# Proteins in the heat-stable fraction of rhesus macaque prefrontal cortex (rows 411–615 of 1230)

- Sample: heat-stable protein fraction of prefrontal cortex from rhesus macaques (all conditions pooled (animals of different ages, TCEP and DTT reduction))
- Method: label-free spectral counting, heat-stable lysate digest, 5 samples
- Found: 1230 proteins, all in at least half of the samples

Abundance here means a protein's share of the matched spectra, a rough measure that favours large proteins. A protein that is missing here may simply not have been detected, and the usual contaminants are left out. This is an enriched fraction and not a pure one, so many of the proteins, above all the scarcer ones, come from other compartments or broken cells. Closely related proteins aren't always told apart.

{"rank": 411, "symbol": "EGK_13128", "name": "Uncharacterized protein", "share (%)": 0.037}
{"rank": 412, "symbol": "SGTA", "name": "Small glutamine-rich tetratricopeptide repeat-containing protein alpha", "share (%)": 0.037}
{"rank": 413, "symbol": "LOC114669858", "name": "Creatine kinase U-type, mitochondrial", "share (%)": 0.037}
{"rank": 414, "symbol": "EGK_04310", "name": "Density-regulated protein", "share (%)": 0.037}
{"rank": 415, "symbol": "EGK_14112", "name": "Calumenin", "share (%)": 0.037}
{"rank": 416, "symbol": "EGK_17565", "name": "Tropomyosin alpha-1 chain", "share (%)": 0.037}
{"rank": 417, "symbol": "FABP3", "name": "Fatty acid-binding protein, heart", "share (%)": 0.037}
{"rank": 418, "symbol": "EGK_01256", "name": "26S proteasome non-ATPase regulatory subunit 4", "share (%)": 0.037}
{"rank": 419, "symbol": "KLC1", "name": "Kinesin light chain", "share (%)": 0.037}
{"rank": 420, "symbol": "EGK_16751", "name": "Adenomatous polyposis coli protein", "share (%)": 0.037}
{"rank": 421, "symbol": "GPR158", "name": "G protein-coupled receptor 158", "share (%)": 0.036}
{"rank": 422, "symbol": "MAP2", "name": "Microtubule-associated protein", "share (%)": 0.036}
{"rank": 423, "symbol": "EGK_08073", "name": "Rab GTPase-binding effector protein 1", "share (%)": 0.036}
{"rank": 424, "symbol": "TCOF1", "name": "Treacle ribosome biosis factor 1", "share (%)": 0.036}
{"rank": 425, "symbol": "SART1", "name": "Spliceosome associated factor 1, recruiter of U4/U6.U5 tri-snRNP", "share (%)": 0.036}
{"rank": 426, "symbol": "PRDX2", "name": "Peroxiredoxin-2", "share (%)": 0.036}
{"rank": 427, "symbol": "SLIRP", "name": "SRA stem-loop-interacting RNA-binding protein, mitochondrial", "share (%)": 0.036}
{"rank": 428, "symbol": "CTSB", "name": "Cathepsin B", "share (%)": 0.036}
{"rank": 429, "symbol": "NDUFV2", "name": "NADH dehydrogenase [ubiquinone] flavoprotein 2, mitochondrial", "share (%)": 0.035}
{"rank": 430, "symbol": "TPM4", "name": "Tropomyosin 4", "share (%)": 0.035}
{"rank": 431, "symbol": "NFASC", "name": "Neurofascin", "share (%)": 0.035}
{"rank": 432, "symbol": "CDH2", "name": "Cadherin-2", "share (%)": 0.035}
{"rank": 433, "symbol": "GDI1", "name": "Rab GDP dissociation inhibitor", "share (%)": 0.035}
{"rank": 434, "symbol": "CRYAB", "name": "Alpha-crystallin B chain", "share (%)": 0.035}
{"rank": 435, "symbol": "EGK_11811", "name": "Alpha-2-HS-glycoprotein", "share (%)": 0.034}
{"rank": 436, "symbol": "EIF1", "name": "Eukaryotic translation initiation factor 1", "share (%)": 0.034}
{"rank": 437, "symbol": "HMGN1", "name": "High mobility group nucleosome binding domain 1", "share (%)": 0.034}
{"rank": 438, "symbol": "DDAH1", "name": "Dimethylarginine dimethylaminohydrolase 1", "share (%)": 0.034}
{"rank": 439, "symbol": "KAZN", "name": "Kazrin", "share (%)": 0.034}
{"rank": 440, "symbol": "EGK_07795", "name": "Osteoclast-stimulating factor 1", "share (%)": 0.034}
{"rank": 441, "symbol": "S100A13", "name": "Protein S100-A13", "share (%)": 0.034}
{"rank": 442, "symbol": "EIF4EBP2", "name": "Eukaryotic translation initiation factor 4E-binding protein 2", "share (%)": 0.034}
{"rank": 443, "symbol": "CMPK1", "name": "UMP-CMP kinase", "share (%)": 0.033}
{"rank": 444, "symbol": "C11H12orf57", "name": "Protein C10", "share (%)": 0.033}
{"rank": 445, "symbol": "PAK1", "name": "non-specific serine/threonine protein kinase", "share (%)": 0.033}
{"rank": 446, "symbol": "ICAM5", "name": "Intercellular adhesion molecule 5", "share (%)": 0.033}
{"rank": 447, "symbol": "WBP11", "name": "WW domain-binding protein 11", "share (%)": 0.033}
{"rank": 448, "symbol": "SAFB", "name": "Scaffold attachment factor B1 isoform 2", "share (%)": 0.033}
{"rank": 449, "symbol": "DNAJC6", "name": "Auxilin", "share (%)": 0.033}
{"rank": 450, "symbol": "EGK_15387", "name": "Cytosolic fatty-acid binding proteins domain-containing protein", "share (%)": 0.032}
{"rank": 451, "symbol": "RPS19", "name": "Small ribosomal subunit protein eS19", "share (%)": 0.032}
{"rank": 452, "symbol": "CHMP2B", "name": "Charged multivesicular body protein 2B", "share (%)": 0.032}
{"rank": 453, "symbol": "EGK_03501", "name": "Non-histone chromosomal protein HMG-17", "share (%)": 0.032}
{"rank": 454, "symbol": "LAMTOR5", "name": "Ragulator complex protein LAMTOR5", "share (%)": 0.032}
{"rank": 455, "symbol": "SRSF7", "name": "Serine/arginine-rich splicing factor 7", "share (%)": 0.032}
{"rank": 456, "symbol": "PPP1R14A", "name": "Protein phosphatase 1 regulatory subunit 14", "share (%)": 0.031}
{"rank": 457, "symbol": "BTF3", "name": "Transcription factor BTF3", "share (%)": 0.031}
{"rank": 458, "symbol": "GSTP1", "name": "Glutathione S-transferase P", "share (%)": 0.031}
{"rank": 459, "symbol": "HABP4", "name": "Hyaluronan binding protein 4", "share (%)": 0.031}
{"rank": 460, "symbol": "EGK_09941", "name": "Hepatoma-derived growth factor-related protein 2", "share (%)": 0.031}
{"rank": 461, "symbol": "MYO18A", "name": "Unconventional myosin-XVIIIa", "share (%)": 0.031}
{"rank": 462, "symbol": "PEX19", "name": "Peroxisomal biogenesis factor 19", "share (%)": 0.03}
{"rank": 463, "symbol": "WDR44", "name": "WD repeat-containing protein 44", "share (%)": 0.03}
{"rank": 464, "symbol": "CTNND2", "name": "Catenin delta 2", "share (%)": 0.03}
{"rank": 465, "symbol": "EGK_04383", "name": "Golgin A3", "share (%)": 0.03}
{"rank": 466, "symbol": "HSPA4L", "name": "Heat shock 70 kDa protein 4L", "share (%)": 0.03}
{"rank": 467, "symbol": "VAPA", "name": "Vesicle-associated membrane protein-associated protein A", "share (%)": 0.03}
{"rank": 468, "symbol": "THY1", "name": "Thy-1 membrane glycoprotein", "share (%)": 0.03}
{"rank": 469, "symbol": "NUDT9", "name": "ADP-ribose pyrophosphatase, mitochondrial", "share (%)": 0.03}
{"rank": 470, "symbol": "SYNGAP1", "name": "Ras GTPase-activating protein SynGAP", "share (%)": 0.029}
{"rank": 471, "symbol": "DLST", "name": "Dihydrolipoyllysine-residue succinyltransferase component of 2-oxoglutarate dehydrogenase complex, mitochondrial", "share (%)": 0.029}
{"rank": 472, "symbol": "PQBP1", "name": "Polyglutamine-binding protein 1", "share (%)": 0.029}
{"rank": 473, "symbol": "CADM2", "name": "Cell adhesion molecule 2", "share (%)": 0.029}
{"rank": 474, "symbol": "WASF1", "name": "Wiskott-Aldrich syndrome protein family member", "share (%)": 0.029}
{"rank": 475, "symbol": "TNC", "name": "Tenascin", "share (%)": 0.029}
{"rank": 476, "symbol": "LOC719811", "name": "ADP/ATP translocase", "share (%)": 0.029}
{"rank": 477, "symbol": "SHROOM2", "name": "Shroom family member 2", "share (%)": 0.029}
{"rank": 478, "symbol": "HNRNPU", "name": "Heterogeneous nuclear ribonucleoprotein U", "share (%)": 0.029}
{"rank": 479, "symbol": "MATR3", "name": "Matrin-3", "share (%)": 0.029}
{"rank": 480, "symbol": "EGK_06692", "name": "Microtubule associated protein 6", "share (%)": 0.029}
{"rank": 481, "symbol": "TMSB15B", "name": "Thymosin beta", "share (%)": 0.029}
{"rank": 482, "symbol": "VCP", "name": "Transitional endoplasmic reticulum ATPase", "share (%)": 0.028}
{"rank": 483, "symbol": "ATP6V1G1", "name": "V-type proton ATPase subunit G", "share (%)": 0.028}
{"rank": 484, "symbol": "CBX3", "name": "Chromobox 3", "share (%)": 0.028}
{"rank": 485, "symbol": "TPD52L1", "name": "TPD52 like 1", "share (%)": 0.028}
{"rank": 486, "symbol": "CADM3", "name": "Cell adhesion molecule 3", "share (%)": 0.028}
{"rank": 487, "symbol": "UBQLN4", "name": "Ubiquilin-4", "share (%)": 0.028}
{"rank": 488, "symbol": "GFER", "name": "Sulfhydryl oxidase", "share (%)": 0.028}
{"rank": 489, "symbol": "FLYWCH2", "name": "FLYWCH family member 2", "share (%)": 0.028}
{"rank": 490, "symbol": "DNAJB2", "name": "DnaJ heat shock protein family (Hsp40) member B2", "share (%)": 0.027}
{"rank": 491, "symbol": "A0A5F8A6J7", "name": "Charged multivesicular body protein 4A", "share (%)": 0.027}
{"rank": 492, "symbol": "TCEAL1", "name": "Transcription elongation factor A protein-like 1", "share (%)": 0.027}
{"rank": 493, "symbol": "MANF", "name": "Mesencephalic astrocyte-derived neurotrophic factor", "share (%)": 0.027}
{"rank": 494, "symbol": "EGK_09841", "name": "Cold-inducible RNA-binding protein", "share (%)": 0.027}
{"rank": 495, "symbol": "TXN2", "name": "Thioredoxin, mitochondrial", "share (%)": 0.027}
{"rank": 496, "symbol": "CPLX3", "name": "Complexin-3", "share (%)": 0.026}
{"rank": 497, "symbol": "I0FGK6", "name": "Enhancer of rudimentary homolog", "share (%)": 0.026}
{"rank": 498, "symbol": "LMTK3", "name": "non-specific serine/threonine protein kinase", "share (%)": 0.026}
{"rank": 499, "symbol": "UQCRC2", "name": "Ubiquinol-cytochrome c reductase core protein II", "share (%)": 0.026}
{"rank": 500, "symbol": "AAMDC", "name": "Mth938 domain-containing protein", "share (%)": 0.026}
{"rank": 501, "symbol": "BAT2L1", "name": "Protein PRRC2B", "share (%)": 0.026}
{"rank": 502, "symbol": "SGTB", "name": "Small glutamine-rich tetratricopeptide repeat-containing protein beta", "share (%)": 0.026}
{"rank": 503, "symbol": "NUCB2", "name": "Nucleobindin-2", "share (%)": 0.026}
{"rank": 504, "symbol": "EGK_16709", "name": "Neuroendocrine convertase 1", "share (%)": 0.026}
{"rank": 505, "symbol": "TNR", "name": "Tenascin-R", "share (%)": 0.026}
{"rank": 506, "symbol": "SDHAF4", "name": "Succinate dehydrogenase assembly factor 4, mitochondrial", "share (%)": 0.026}
{"rank": 507, "symbol": "CDH13", "name": "Cadherin-13", "share (%)": 0.026}
{"rank": 508, "symbol": "SEPTIN9", "name": "Septin 9", "share (%)": 0.025}
{"rank": 509, "symbol": "ENAH", "name": "Protein enabled homolog", "share (%)": 0.025}
{"rank": 510, "symbol": "NPY", "name": "Pro-neuropeptide Y", "share (%)": 0.025}
{"rank": 511, "symbol": "PTPRN2", "name": "Protein tyrosine phosphatase receptor type N2", "share (%)": 0.025}
{"rank": 512, "symbol": "HSPA4", "name": "Heat shock 70 kDa protein 4", "share (%)": 0.025}
{"rank": 513, "symbol": "IGLC6", "name": "IGLC6*02", "share (%)": 0.025}
{"rank": 514, "symbol": "EGK_13039", "name": "Glycine cleavage system H protein", "share (%)": 0.025}
{"rank": 515, "symbol": "NDUFA8", "name": "NADH dehydrogenase [ubiquinone] 1 alpha subcomplex subunit 8", "share (%)": 0.025}
{"rank": 516, "symbol": "CRACD", "name": "Capping protein inhibiting regulator of actin dynamics", "share (%)": 0.024}
{"rank": 517, "symbol": "CHL1", "name": "Neural cell adhesion molecule L1-like protein", "share (%)": 0.024}
{"rank": 518, "symbol": "MAP7D1", "name": "MAP7 domain containing 1", "share (%)": 0.024}
{"rank": 519, "symbol": "GLRX5", "name": "Glutaredoxin-related protein 5, mitochondrial", "share (%)": 0.024}
{"rank": 520, "symbol": "A0A1D5Q8F9", "name": "Zinc finger Ran-binding domain-containing protein 2", "share (%)": 0.024}
{"rank": 521, "symbol": "HYPK", "name": "Huntingtin interacting protein K", "share (%)": 0.024}
{"rank": 522, "symbol": "LZIC", "name": "Protein LZIC", "share (%)": 0.024}
{"rank": 523, "symbol": "EGK_20056", "name": "Class II aldolase/adducin N-terminal domain-containing protein", "share (%)": 0.024}
{"rank": 524, "symbol": "G3BP2", "name": "Ras GTPase-activating protein-binding protein 2", "share (%)": 0.024}
{"rank": 525, "symbol": "CABP1", "name": "Calcium binding protein 1", "share (%)": 0.024}
{"rank": 526, "symbol": "LDHB", "name": "L-lactate dehydrogenase", "share (%)": 0.024}
{"rank": 527, "symbol": "EMD", "name": "Emerin", "share (%)": 0.023}
{"rank": 528, "symbol": "CLNS1A", "name": "Methylosome subunit pICln", "share (%)": 0.023}
{"rank": 529, "symbol": "LMO7", "name": "LIM domain 7", "share (%)": 0.023}
{"rank": 530, "symbol": "PJA2", "name": "RING-type E3 ubiquitin transferase", "share (%)": 0.023}
{"rank": 531, "symbol": "BORCS7", "name": "BLOC-1-related complex subunit 7", "share (%)": 0.023}
{"rank": 532, "symbol": "CAVIN2", "name": "Caveolae associated protein 2", "share (%)": 0.023}
{"rank": 533, "symbol": "AHCYL1", "name": "Adenosylhomocysteinase like 1", "share (%)": 0.023}
{"rank": 534, "symbol": "MDH1", "name": "Malate dehydrogenase", "share (%)": 0.023}
{"rank": 535, "symbol": "MYH14", "name": "Myosin heavy chain 14", "share (%)": 0.023}
{"rank": 536, "symbol": "EGK_15918", "name": "G protein-regulated inducer of neurite outgrowth 3", "share (%)": 0.023}
{"rank": 537, "symbol": "CNTN1", "name": "Contactin-1", "share (%)": 0.023}
{"rank": 538, "symbol": "PGRMC1", "name": "Membrane-associated progesterone receptor component 1", "share (%)": 0.023}
{"rank": 539, "symbol": "LRRFIP2", "name": "Leucine-rich repeat flightless-interacting protein 2", "share (%)": 0.022}
{"rank": 540, "symbol": "TCEAL4", "name": "Transcription elongation factor A protein-like 4", "share (%)": 0.022}
{"rank": 541, "symbol": "HEBP1", "name": "Heme-binding protein 1", "share (%)": 0.022}
{"rank": 542, "symbol": "SV2A", "name": "Synaptic vesicle glycoprotein 2A", "share (%)": 0.022}
{"rank": 543, "symbol": "HMGB2", "name": "High mobility group protein B2", "share (%)": 0.022}
{"rank": 544, "symbol": "DYNC1I1", "name": "Cytoplasmic dynein 1 intermediate chain 1", "share (%)": 0.022}
{"rank": 545, "symbol": "CCK", "name": "Cholecystokinin preproprotein", "share (%)": 0.022}
{"rank": 546, "symbol": "DLD", "name": "Dihydrolipoyl dehydrogenase", "share (%)": 0.022}
{"rank": 547, "symbol": "CHCHD3", "name": "Coiled-coil-helix-coiled-coil-helix domain containing 3", "share (%)": 0.022}
{"rank": 548, "symbol": "NUMA1", "name": "Nuclear mitotic apparatus protein 1", "share (%)": 0.022}
{"rank": 549, "symbol": "MTSS2", "name": "MTSS I-BAR domain containing 2", "share (%)": 0.022}
{"rank": 550, "symbol": "IQSEC2", "name": "IQ motif and Sec7 domain ArfGEF 2", "share (%)": 0.022}
{"rank": 551, "symbol": "CREB1", "name": "Cyclic AMP-responsive element-binding protein 1 isoform B", "share (%)": 0.021}
{"rank": 552, "symbol": "SRSF4", "name": "Serine and arginine rich splicing factor 4", "share (%)": 0.021}
{"rank": 553, "symbol": "TTR", "name": "Transthyretin", "share (%)": 0.021}
{"rank": 554, "symbol": "EGK_12348", "name": "Jupiter microtubule associated homolog 2", "share (%)": 0.021}
{"rank": 555, "symbol": "STX7", "name": "Syntaxin-7", "share (%)": 0.021}
{"rank": 556, "symbol": "MRPL54", "name": "Large ribosomal subunit protein mL54", "share (%)": 0.021}
{"rank": 557, "symbol": "EGK_05195", "name": "Protein LBH", "share (%)": 0.021}
{"rank": 558, "symbol": "NACAD", "name": "NAC alpha domain containing", "share (%)": 0.021}
{"rank": 559, "symbol": "SHFL", "name": "Shiftless antiviral inhibitor of ribosomal frameshifting", "share (%)": 0.02}
{"rank": 560, "symbol": "PDLIM1", "name": "PDZ and LIM domain protein 1", "share (%)": 0.02}
{"rank": 561, "symbol": "SEC16A", "name": "Protein transport protein sec16", "share (%)": 0.02}
{"rank": 562, "symbol": "ACP1", "name": "Low molecular weight phosphotyrosine protein phosphatase", "share (%)": 0.02}
{"rank": 563, "symbol": "HRSP12", "name": "2-iminobutanoate/2-iminopropanoate deaminase", "share (%)": 0.02}
{"rank": 564, "symbol": "ARPP21", "name": "cAMP regulated phosphoprotein 21", "share (%)": 0.02}
{"rank": 565, "symbol": "CCDC92", "name": "Coiled-coil domain containing 92", "share (%)": 0.02}
{"rank": 566, "symbol": "QKI", "name": "KH domain-containing RNA-binding protein QKI", "share (%)": 0.02}
{"rank": 567, "symbol": "S100A9", "name": "Protein S100", "share (%)": 0.02}
{"rank": 568, "symbol": "F7G387", "name": "High mobility group nucleosome binding domain 5", "share (%)": 0.02}
{"rank": 569, "symbol": "C9orf86", "name": "Rab-like protein 6", "share (%)": 0.02}
{"rank": 570, "symbol": "ARPIN", "name": "Arpin", "share (%)": 0.019}
{"rank": 571, "symbol": "CSDC2", "name": "Cold shock domain containing C2", "share (%)": 0.019}
{"rank": 572, "symbol": "SRCIN1", "name": "SRC kinase signaling inhibitor 1", "share (%)": 0.019}
{"rank": 573, "symbol": "SUCLG1", "name": "Succinate--CoA ligase", "share (%)": 0.019}
{"rank": 574, "symbol": "SLC12A2", "name": "Solute carrier family 12 member 2", "share (%)": 0.019}
{"rank": 575, "symbol": "SUB1", "name": "Activated RNA polymerase II transcriptional coactivator p15", "share (%)": 0.019}
{"rank": 576, "symbol": "NDRG2", "name": "Protein NDRG2", "share (%)": 0.019}
{"rank": 577, "symbol": "H1-0", "name": "Histone H1.0", "share (%)": 0.019}
{"rank": 578, "symbol": "FDX2", "name": "Ferredoxin-2, mitochondrial", "share (%)": 0.019}
{"rank": 579, "symbol": "YAP1", "name": "Transcriptional coactivator YAP1", "share (%)": 0.019}
{"rank": 580, "symbol": "NUFIP2", "name": "Nuclear FMR1 interacting protein 2", "share (%)": 0.019}
{"rank": 581, "symbol": "TMPO", "name": "Thymopoietin", "share (%)": 0.019}
{"rank": 582, "symbol": "PLIN4", "name": "Perilipin 4", "share (%)": 0.019}
{"rank": 583, "symbol": "UBFD1", "name": "Ubiquitin domain-containing protein UBFD1", "share (%)": 0.019}
{"rank": 584, "symbol": "LETM1", "name": "Mitochondrial proton/calcium exchanger protein", "share (%)": 0.019}
{"rank": 585, "symbol": "THRAP3", "name": "Thyroid hormone receptor-associated protein 3", "share (%)": 0.019}
{"rank": 586, "symbol": "HNRNPA2B1", "name": "Heterogeneous nuclear ribonucleoproteins A2/B1", "share (%)": 0.018}
{"rank": 587, "symbol": "ERC1", "name": "ELKS/RAB6-interacting/CAST family member 1", "share (%)": 0.018}
{"rank": 588, "symbol": "TIMM13", "name": "Mitochondrial import inner membrane translocase subunit", "share (%)": 0.018}
{"rank": 589, "symbol": "EGK_06090", "name": "Amino acid transporter heavy chain SLC3A2", "share (%)": 0.018}
{"rank": 590, "symbol": "APOE", "name": "Apolipoprotein E", "share (%)": 0.018}
{"rank": 591, "symbol": "EGK_04862", "name": "ArfGAP with FG repeats 1", "share (%)": 0.018}
{"rank": 592, "symbol": "EGK_20728", "name": "RRM domain-containing protein", "share (%)": 0.018}
{"rank": 593, "symbol": "IQSEC3", "name": "IQ motif and SEC7 domain-containing protein 3", "share (%)": 0.018}
{"rank": 594, "symbol": "PTRF", "name": "Polymerase I and transcript release factor", "share (%)": 0.018}
{"rank": 595, "symbol": "SST", "name": "Somatostatin", "share (%)": 0.018}
{"rank": 596, "symbol": "BOLA3", "name": "BolA-like protein 3", "share (%)": 0.018}
{"rank": 597, "symbol": "NDUFA4", "name": "Cytochrome c oxidase subunit NDUFA4", "share (%)": 0.018}
{"rank": 598, "symbol": "DKK3", "name": "Dickkopf-related protein 3", "share (%)": 0.018}
{"rank": 599, "symbol": "GATC", "name": "Glutamyl-tRNA(Gln) amidotransferase subunit C, mitochondrial", "share (%)": 0.018}
{"rank": 600, "symbol": "SNRPC", "name": "U1 small nuclear ribonucleoprotein C", "share (%)": 0.018}
{"rank": 601, "symbol": "ACTN4", "name": "Actinin alpha 4", "share (%)": 0.018}
{"rank": 602, "symbol": "NPTX1", "name": "Neuronal pentraxin-1", "share (%)": 0.018}
{"rank": 603, "symbol": "NTM", "name": "Neurotrimin isoform 3", "share (%)": 0.018}
{"rank": 604, "symbol": "ENY2", "name": "Transcription and mRNA export factor ENY2", "share (%)": 0.018}
{"rank": 605, "symbol": "EGK_10962", "name": "Electron transfer flavoprotein subunit beta", "share (%)": 0.018}
{"rank": 606, "symbol": "THEMIS", "name": "Thymocyte selection associated", "share (%)": 0.018}
{"rank": 607, "symbol": "CD99L2", "name": "CD99 antigen-like protein 2", "share (%)": 0.018}
{"rank": 608, "symbol": "EGK_04640", "name": "Solute carrier family 39 member 10", "share (%)": 0.018}
{"rank": 609, "symbol": "NUP153", "name": "Nuclear pore complex protein Nup153", "share (%)": 0.018}
{"rank": 610, "symbol": "EGK_05650", "name": "Uncharacterized protein", "share (%)": 0.018}
{"rank": 611, "symbol": "CAMK2N1", "name": "Calcium/calmodulin-dependent protein kinase II inhibitor 1", "share (%)": 0.018}
{"rank": 612, "symbol": "TOM1L2", "name": "TOM1-like protein 2 isoform 3", "share (%)": 0.018}
{"rank": 613, "symbol": "ARFGAP2", "name": "ADP-ribosylation factor GTPase-activating protein 2", "share (%)": 0.017}
{"rank": 614, "symbol": "RAD23A", "name": "UV excision repair protein RAD23", "share (%)": 0.017}
{"rank": 615, "symbol": "RPL4", "name": "Large ribosomal subunit protein uL4", "share (%)": 0.017}